Metabolites identified in potato (Solanum tuberosum) tuber skin from mock- and Colletotrichum coccodes-inoculated plants

Five commercial potato cultivars that differ in susceptibility to black dot, a blemish disease caused by the fungus Colletotrichum coccodes, were grown in a greenhouse. Their roots were sprayed with either water or fungal spores. At harvest, the tuber skin (periderm) was peeled, freeze-dried and extracted with acidified methanol. Compounds were identified by matching their fragment spectra to reference libraries, and this list pools all cultivars and both treatments.

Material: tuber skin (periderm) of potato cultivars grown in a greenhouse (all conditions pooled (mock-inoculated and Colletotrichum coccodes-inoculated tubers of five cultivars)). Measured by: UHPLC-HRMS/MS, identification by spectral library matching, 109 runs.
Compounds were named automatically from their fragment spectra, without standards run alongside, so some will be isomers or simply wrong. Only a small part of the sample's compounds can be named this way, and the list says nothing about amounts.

* Glutamic acid  identified in 104 of 109 runs
* Pantothenic acid  identified in 102 of 109 runs
* Methionine  identified in 97 of 109 runs
* Caffeoylputrescine  identified in 96 of 109 runs
* Feruloyltyramine  identified in 96 of 109 runs
* N-(4-acetamidobutyl)-3-(4-hydroxy-3-methoxyphenyl)prop-2-enamide  identified in 96 of 109 runs
* Chlorogenic acid  identified in 95 of 109 runs
* Loliolide  identified in 93 of 109 runs
* Arginine  identified in 90 of 109 runs
* Feruloylputrescine  identified in 88 of 109 runs
* Citric acid  identified in 86 of 109 runs
* Glutamine  identified in 78 of 109 runs
* Glycerophosphocholine  identified in 75 of 109 runs
* Sinapic acid  identified in 75 of 109 runs
* Syringic acid  identified in 69 of 109 runs
* N-trans-Sinapoyltyramine  identified in 39 of 109 runs
* N6-Threonylcarbamoyladenosine  identified in 35 of 109 runs
* Dihydrokaempferol  identified in 30 of 109 runs
* 3-Methoxytyramine  identified in 28 of 109 runs
* Feruloylagmatine  identified in 14 of 109 runs
* Coniferyl aldehyde  identified in 13 of 109 runs
* Afzelechin  identified in 11 of 109 runs
* Histidine  identified in 11 of 109 runs
* Tetrahydroharman-3-carboxylic acid  identified in 8 of 109 runs
* cyclo(Tyr-Pro)  identified in 7 of 109 runs
* Gentisic acid  identified in 7 of 109 runs
* Lumichrome  identified in 7 of 109 runs
* 5'-Deoxy-5'-(methylsulfinyl)adenosine  identified in 6 of 109 runs

Much of the list consists of hydroxycinnamic acid amides, the phenylpropanoid conjugates that potato deposits in wound and defence responses of the periderm: caffeoylputrescine, feruloylputrescine, feruloyltyramine, feruloylagmatine and sinapoyltyramine. Chlorogenic acid, the main soluble phenolic of potato, is also present. Inoculated tubers are included in the pool, so a minority of compounds may come from the fungus or other microbes on the skin rather than from the plant; cyclo(Tyr-Pro), a cyclic dipeptide commonly made by microbes, is one candidate.